# ITGA11 – Integrin alpha-11, Homo sapiens

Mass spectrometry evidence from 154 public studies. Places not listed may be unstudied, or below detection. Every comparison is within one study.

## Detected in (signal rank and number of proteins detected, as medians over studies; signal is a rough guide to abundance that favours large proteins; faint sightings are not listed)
* astrocytes — #260 of 5600 (1 study)
* valve interstitial cells — #390 of 7600 (1 study)
* HFFF2 cells — #420 of 6700 (1 study)
* astrocytes (Homo sapiens with Human immunodeficiency virus 1 with Severe acute respiratory syndrome coronavirus 2) — #400 of 5600 (1 study)
* Hs 578T cells — #430 of 5800 (1 study)
* astrocytes (Homo sapiens with Severe acute respiratory syndrome coronavirus 2) — #430 of 5600 (1 study)
* bone marrow stromal cells — #340 of 2800 (2 studies, 260 to 410)
* bone marrow mesenchymal stromal cells — #460 of 4800 (2 studies, 430 to 490)
* hepatic stellate cells — #620 of 6400 (1 study)
* skin fibroblasts — #610 of 4400 (7 studies, 370 to 2600)
* 3D bone model — #600 of 3300 (1 study)
* myoblasts (Homo sapiens with Zika virus) — #670 of 3300 (1 study)
* bone marrow stromal stem cells — #710 of 3700 (1 study)
* myoblasts — #730 of 3400 (1 study)
* osteoblasts — #1100 of 7100 (1 study)
* Tig120 fibroblasts — #780 of 3500 (1 study)
* dermal fibroblasts — #970 of 5000 (7 studies, 280 to 2700)
* carotid atherosclerotic plaque — #960 of 4400 (1 study)
* kidney tubular epithelial cells — #1500 of 9200 (1 study)
* HFFF-TERT fibroblasts (Homo sapiens with Human betaherpesvirus 5) — #1200 of 6200 (1 study)
* thoracic aorta — #1300 of 6800 (1 study)
* olfactory neuroepithelial cells — #880 of 2900 (1 study)
* coronary artery smooth muscle cells — #990 of 3600 (2 studies, 770 to 1200)
* bone marrow mesenchymal progenitor cells — #970 of 3500 (1 study)
* HSMM-C3 cells — #1100 of 4100 (1 study)
* KGN cells — #1100 of 4100 (1 study)
* MRC-5 cells — #1400 of 5900 (1 study)
* fibroblasts (Homo sapiens with Murine respirovirus) — #1600 of 7300 (1 study)
* hTERT RPE-1 cells — #1600 of 7100 (3 studies, 1500 to 2100)
* cardiac fibroblasts — #1100 of 3200 (2 studies, 980 to 1300)
* synovial fibroblasts — #1600 of 6000 (1 study)
* mesenchymal stem cells — #1500 of 4800 (4 studies, 680 to 3600)
* pancreatic tumor stroma — #960 of 1900 (1 study)
* MRC-5 cells (Homo sapiens with Simian adenovirus Y25 with Severe acute respiratory syndrome coronavirus 2) — #1700 of 5900 (1 study)
* carotid artery — #1100 of 2200 (1 study)
* myotubes — #1200 of 2500 (1 study)
* fibroblasts — #2000 of 6800 (5 studies, 640 to 5100)
* iPSC-derived cardioids — #1800 of 4600 (1 study)
* infrarenal aorta — #1300 of 2300 (1 study)
* glioblastoma cells — #2100 of 6700 (2 studies, 2100 to 2200)
* liver endothelial cells — #2400 of 8400 (1 study)
* SaOS-2 cells — #1900 of 5400 (2 studies, 1800 to 2100)
* lentoid bodies — #2500 of 8700 (1 study)
* pancreatic tumor — #2500 of 8200 (2 studies, 2300 to 2700)
* iPSC-derived endothelial cells — #2200 of 6700 (1 study)
* RH36 cells — #1900 of 4300 (1 study)
* mural thrombus — #1200 of 1700 (1 study)
* cytotrophoblast progenitor cells — #1700 of 2900 (1 study)
* iPSC-derived macrophages — #3000 of 9100 (1 study)
* femoral artery — #1900 of 3600 (1 study)
* HFFF-TERT fibroblasts — #2600 of 6900 (2 studies, 1500 to 3800)
* blood outgrowth endothelial cells — #3000 of 8300 (1 study)
* SNU-387 cells — #2700 of 6300 (2 studies, 1200 to 4100)
* HFFF-TERT fibroblasts (Homo sapiens with Vaccinia virus) — #2800 of 6900 (2 studies, 1700 to 4000)
* RPE1 cells — #2400 of 5100 (2 studies, 2300 to 2600)
* HFFF2 cells (Homo sapiens with Human betaherpesvirus 5) — #2900 of 6800 (1 study)
* bone marrow mesenchymal stem cells — #2600 of 5500 (2 studies, 830 to 4400)
* HFFF-TERT fibroblasts (Homo sapiens with human cytomegalovirus) — #3100 of 7300 (1 study)
* MD55A3 cells — #3200 of 7700 (1 study)
* cultured adipocytes — #2800 of 6000 (1 study)
* trophectoderm stem cells — #2000 of 3000 (1 study)
* aortic valve — #2300 of 3800 (1 study)
* 1BR3-hTERT cells — #3200 of 7400 (1 study)
* pericytes — #3000 of 6500 (1 study)
* temporal artery — #2400 of 4200 (1 study)
* HT-1080 cells — #4000 of 8900 (1 study)
* ovarian tumor — #3700 of 7300 (1 study)
* osteosarcoma cells — #3800 of 7100 (1 study)
* Caco-2 cells (Homo sapiens with Severe acute respiratory syndrome coronavirus 2) — #3300 of 5200 (1 study)
* iPSC-derived astrocytes — #3700 of 6800 (2 studies, 3400 to 4100)
* embryoid bodies — #3200 of 4700 (1 study)
* pericytes (Homo sapiens with Human immunodeficiency virus 1 with Severe acute respiratory syndrome coronavirus 2) — #3800 of 6500 (1 study)
* HFF-1 cells — #3500 of 5400 (1 study)
* bile duct — #3200 of 4600 (1 study)
* breast tumor — #3600 of 5800 (2 studies, 3400 to 3900)
* pericytes (Homo sapiens with Severe acute respiratory syndrome coronavirus 2) — #3900 of 6500 (1 study)
* cancer-associated fibroblasts — #3900 of 6700 (2 studies, 3800 to 4100)
* colorectal tumor — #4900 of 10000 (1 study)
* iPSC-derived myoblasts — #3800 of 5700 (1 study)
* IMR-90 cells — #4400 of 7500 (1 study)
* midbrain organoids — #4100 of 6300 (1 study)
* fibroblasts (Homo sapiens with Human betaherpesvirus 5) — #4300 of 6900 (1 study)
* TIG-3 cells — #4200 of 6700 (1 study)
* NB1 cells — #4700 of 8300 (2 studies, 3100 to 6400)
* mesangial cells — #4300 of 6800 (1 study)
* synovial membrane — #4400 of 7000 (1 study)
* cardiac endothelial cells — #4800 of 8400 (1 study)
* choroid plexus organoids — #4300 of 6300 (1 study)
* dermal microvascular endothelial cells — #4400 of 6500 (1 study)
* GAMG cells — #4700 of 7000 (2 studies, 4500 to 5000)
* giant cell tumor of bone cells — #4800 of 7000 (1 study)
* lung — #5600 of 8800 (1 study)
* Merkel cell carcinoma xenograft tumor (Homo sapiens with Mus musculus) — #6200 of 11000 (1 study)
* endothelial colony forming cells — #5600 of 8300 (1 study)
* SH-SY5Y cells — #5700 of 8400 (1 study)

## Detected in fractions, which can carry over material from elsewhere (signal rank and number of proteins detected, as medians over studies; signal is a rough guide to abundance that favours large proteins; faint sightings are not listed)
* HFFF-TERT fibroblasts, cell surface — #44 of 1900 (2 studies, 36 to 53)
* HF-TERT fibroblasts, cell surface (Homo sapiens with human cytomegalovirus) — #110 of 1700 (1 study)
* pancreatic stellate cells, cell surface — #150 of 1800 (1 study)
* dermal fibroblasts, microfibrils — #71 of 270 (1 study)
* vascular smooth muscle cells, extracellular vesicles — #350 of 3900 (1 study)
* cardiac progenitor cells, extracellular vesicles — #230 of 1300 (1 study)
* trophectoderm stem cells, extracellular vesicles — #320 of 2300 (1 study)
* carotid atherosclerotic plaque, extracellular vesicles — #230 of 1100 (1 study)
* ARPE-19 cells, early endosomes — #560 of 2600 (1 study)
* fibroblasts, mitochondria — #540 of 2300 (1 study)
* MRC-5 cells, membranes — #670 of 2800 (1 study)
* ARPE-19 cells, late endosomes — #710 of 2400 (1 study)
* fibroblasts, organelles — #1300 of 6700 (1 study)
* myoblasts, membranes — #890 of 3000 (1 study)
* fibroblasts, organelles (Homo sapiens with Murine respirovirus) — #1400 of 6700 (1 study)
* RPE1 cells, chromatin — #1400 of 4600 (1 study)
* fibroblasts, nucleus — #1800 of 6600 (1 study)
* engineered vascular tissue, soluble extract — #2100 of 8100 (1 study)
* fibroblasts, nucleus (Homo sapiens with Murine respirovirus) — #1900 of 6600 (1 study)
* engineered vascular tissue, ECM-enriched extract (guanidine) — #2100 of 7800 (1 study)

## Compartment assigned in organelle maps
* plasma membrane — MRC-5 cells, HFFF2 cells, fibroblasts

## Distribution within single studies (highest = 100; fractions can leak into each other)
* thyroid cancer cells 100, autonomic ganglia cancer cell lines 91, central nervous system cancer cell lines 39, bone cancer cell lines 12, down to soft tissue cancer cell lines 6
* MDA-MB-157 cells 100, SUM149PT cells 19, CAL-51 cells 14, HCC1143 cells 14, down to T47D cells 12
* RPMI-7951 cells 100, SK-MEL-3 cells 75, A375 cells 57, G-361 cells 42, down to SK-MEL-1 cells 16
* TALL-104 cells 100, COG-LL-355h cells 13, A3 cells 12, REH cells 11, down to KARPAS-45 cells 9
* iPSC-derived endothelial cells 100, HUVEC 26
* fractions of trophectoderm stem cells: extracellular vesicles 100, nanovesicles 7, whole 5
* RPE1 cells 100, U2OS cells 5, HEK293T cells 3, HCT116 cells 2
* SNU-182 cells 100, SNU-387 cells 44, PH5CH hepatocytes 15, HLF cells 1, down to Hep3B cells 1
* SNU-182 cells 100, SNU-387 cells 44, PH5CH-LTm cells 20, PH5CH cells 15, down to Hep3B cells 1
* GIN28 cells membranes 100, GIN8 cells membranes 38, astrocytes membranes 30, GIN31 cells membranes 24

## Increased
* human 1BR3-hTERT immortalized fibroblasts | 6 Gy irradiation (48 h) vs untreated, in PBRM1 knockout cells | 3.1x (n=2)
* human ASC/TERT1 adipose-derived mesenchymal stem cells carrying an empty vector | osteogenic induction for 14 days vs growth medium (day 0), mock control cells | 13x (n=3)
* human ASC/TERT1 adipose-derived mesenchymal stem cells carrying a control shRNA vector | osteogenic induction for 14 days vs growth medium (day 0), control shRNA cells | 13x (n=3)
* surgically resected breast tissue from patients with triple-negative breast cancer | triple-negative breast tumor vs matched adjacent non-tumor tissue | 4x (n=9)
* embryoid bodies differentiated from human hi12 iPSCs vs human hi12 induced pluripotent stem cells | embryoid bodies vs iPSCs | 1.4x (n=3)
* human HT-1080 fibrosarcoma cells | RSL3 vs vehicle (DMSO) | 1.4x (n=3)
* human hTERT RPE-1 retinal pigment epithelial cells | ionizing radiation-induced senescence vs proliferating cells | 2x (n=4)
* proliferative early-passage human IMR90 lung fibroblasts | serum starvation (0.01% FBS, 1 day) vs complete medium | 5.2x (n=3)
* decellularized extracellular matrix deposited by iPSC-derived cardiac fibroblasts | pro-fibrotic conditions (no bFGF, higher seeding density) vs control (bFGF) | 2.4x (n=3)
* human iPSC-derived cardiomyocytes | day 60 vs day 5 of maturation, wild type | 3.8x (n=3)
* human iPSC-derived cardiomyocytes | day 60 vs day 5 of maturation, cTnC D65A mutant | 63x (n=3)
* human iPSC-derived endothelial cells vs human induced pluripotent stem cells | iPSC-derived endothelial cells (day 21) vs undifferentiated iPSCs | quantified only in iEC (n=3)
* immortalized human KM155C25 skeletal muscle satellite cells | differentiation day 4 (96 h) vs proliferating myoblasts (day -1) | 1.4x (n=3)
* human LX2 hepatic stellate cells | TGFb vs serum-free medium alone | 2.1x (n=3)
* primary human myotubes differentiated in culture from skeletal muscle myoblasts in serum-free medium | day 10 vs day 1 of differentiation, without IGF1 | 1.6x (n=4)
* primary human myotubes differentiated in culture from skeletal muscle myoblasts in serum-free medium | day 10 vs day 1 of differentiation, with IGF1 | 2.3x (n=4)

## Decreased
* adrenal gland tissue from children | adrenocortical tumour vs normal adrenal tissue | 1.7x (n=32)
* primary human brain astrocytes cultured from healthy cortical tissue | SARS-CoV-2 infection vs mock | 1.6x (n=3)
* primary human brain astrocytes cultured from healthy cortical tissue | HIV-1 and SARS-CoV-2 co-infection vs mock | 1.5x (n=3)
* human bone marrow-derived mesenchymal stromal cells expanded in culture | adipogenic differentiation (14 days) vs undifferentiated | 2.4x (n=5)
* CT5-3hTERT cancer-associated fibroblast spheroids | everolimus vs DMSO | 1.6x (n=3)
* normal human dermal fibroblasts cultured in vitro | conversion into adipocyte-like cells vs non-converted fibroblasts | 2.6x (n=6)
* adipocytes differentiated in culture from stromal vascular fraction cells of human subcutaneous adipose tissue | rosiglitazone vs solvent control | 5.8x (n=7)
* human HFF-1 foreskin fibroblasts | HCMV infection (48 h) vs mock, in wild-type cells | 2x (n=4)
* human HFF-1 foreskin fibroblasts | HCMV infection (72 h) vs mock, in wild-type cells | 3x (n=4)
* human HFF-1 foreskin fibroblasts | HCMV infection (48 h) vs mock, in ZAP knockout cells | 1.5x (n=4)
* human HFF-1 foreskin fibroblasts | HCMV infection (72 h) vs mock, in ZAP knockout cells | 3.8x (n=4)
* human HFFF-TERT fibroblasts, cell-surface glycoprotein enrichment | vaccinia virus infection (18 h) vs mock | 1.4x (n=2)
* human HMC3 microglial cells | narciclasine (24 h) vs DMSO | 2.2x (n=3)
* NP-40-insoluble fraction of human IMR90 lung fibroblasts | replicative senescent vs proliferative | quantified only in Proliferative (n=4)
* NP-40-soluble fraction of human IMR90 lung fibroblasts | replicative senescent vs proliferative | 2.2x (n=4)
* NP-40-soluble fraction of human IMR90 lung fibroblasts | replicative senescent vs proliferative, both ATP-supplemented | 3.5x (n=4)
* total lysate of human IMR90 lung fibroblasts | replicative senescent vs proliferative | quantified only in Proliferative (n=4)
* proliferative early-passage human IMR90 lung fibroblasts | Inflachromene (5 days) vs untreated | 1.8x (n=3)
* proliferative early-passage human IMR90 lung fibroblasts | DMAG-17 (3 days) vs untreated | 1.9x (n=3)
* human IMR90 lung fibroblasts | replicative senescence vs proliferative cells | quantified only in Proliferative (n=4)
* human IMR90 lung fibroblasts | replicative senescence vs proliferative | 1.7x (n=4)
* human IMR90 lung fibroblasts | replicative senescence vs proliferative, both treated with 8 uM Bortezomib for 4 h | 1.8x (n=4)
* human hiPSC-derived Ngn2-induced neurons vs human hiPSCs | Ngn2-induced neurons (18 days) vs hiPSCs | 19x (n=2)
* infrarenal abdominal aorta tissue from human adults | aneurysm tissue without thrombus vs control aorta | 3.3x (n=5)
* small extracellular vesicles from the supernatant of human iPSC-derived astrocytes | TNFα and IL-1β stimulation (14 days) vs unstimulated | 3.1x (n=5)
* fresh-frozen tumour tissue from patients with liver or bile duct cancers | hepatocellular carcinoma vs intrahepatic cholangiocarcinoma on normal liver | 3.1x (n=6)
* cytosolic fraction of human MB135 myoblasts with inducible PABPN1 Ala16 | doxycycline-induced expanded PABPN1 (Ala16) vs vehicle | 1.6x (n=3)
* human MD55A3 melanoma cells | IFNγ (250 U/ml, 48 h) vs untreated | 12x (n=2)
* human NB1 neuroblastoma cells | ALKAL2 (24 h) vs untreated | 1.9x (n=2)
* human RPE1 cells arrested in G1 with palbociclib | enlarged cells vs contact-inhibited cells, both in palbociclib for 6 days | 4.1x (n=3)
* in vitro differentiated human SGBS adipocytes | 10 µM TBBPS vs DMSO (8 days) | 1.6x (n=4)
* human SH-SY5Y neuroblastoma cells | differentiation for 10 days vs undifferentiated, wild type | quantified only in WT undifferentiated (n=3)
* cultured human skin fibroblasts | APBD vs healthy control, untreated, after 48 h starvation | 2.5x (n=3)
* human SK-N-BE2 neuroblastoma cells expressing Cas9 | MPP8 knockout vs non-targeting control | quantified only in NTC control (n=3)

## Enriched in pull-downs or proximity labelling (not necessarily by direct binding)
* anti-HA pull-downs from human A549 cells constitutively expressing HA-tagged proteins | HA-calnexin pull-down vs HA tag alone, mock-infected | 1300x (n=4)
* extracellular vesicles from primary human adipose-derived stem/stromal cells cultured in serum-free medium vs conditioned medium of primary human adipose-derived stem/stromal cells cultured in serum-free medium | extracellular vesicles vs conditioned medium | quantified only in ASC vesicles (n=3)
* extracellular vesicles from primary human dermal fibroblasts cultured in serum-free medium vs conditioned medium of primary human dermal fibroblasts cultured in serum-free medium | extracellular vesicles vs conditioned medium | quantified only in DF vesicles (n=3)
* surface-biotinylated proteins from human NCH82 glioblastoma cells | biotin-labelled surface pull-down vs no-biotin control | quantified only in NCH82 biotin (n=3)

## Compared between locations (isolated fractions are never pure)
* Homo sapiens | blood outgrowth endothelial cells vs umbilical vein endothelial cells, both untreated | 8.5x higher (n=3)
* Homo sapiens cardiac progenitor cells extracellular vesicles | P1 subpopulation vs unfractionated bulk sEVs | 4.1x higher (n=4)
* small extracellular vesicles from human cardiac progenitor cell cultures, SEC-separated | P1 vs P2 subpopulation | 4x higher (n=4)
* small extracellular vesicles from human cardiac progenitor cell cultures, SEC-separated | P3 vs P2 subpopulation | 3.1x lower (n=4)
* Homo sapiens | hepatic stellate cells vs hepatocytes | quantified only in Stellate cells (n=3)
* Homo sapiens iPSC-derived cortical neurons | neurites vs somata, wild-type ZNF804A | 5.1x higher (n=5)
* Homo sapiens | fibroblast-like synoviocytes vs mesenchymal stromal cells | 6x lower (n=5)
* Homo sapiens trophectoderm stem cells | extracellular vesicles vs whole cell lysate | 20x higher (n=6)